**Rhizobium favelukesii proX (Glycine betaine-binding periplasmic protein) [W6REA6]**

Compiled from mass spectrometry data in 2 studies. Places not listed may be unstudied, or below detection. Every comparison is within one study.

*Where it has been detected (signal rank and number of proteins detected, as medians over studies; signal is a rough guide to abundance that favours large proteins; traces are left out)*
cultured cells [#18 of 3300 (1 study)]

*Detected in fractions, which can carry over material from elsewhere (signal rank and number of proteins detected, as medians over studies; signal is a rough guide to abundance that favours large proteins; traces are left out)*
cultured cells, culture medium [#8 of 1000 (1 study)]
cultured cells, cytosol [#200 of 1800 (1 study)]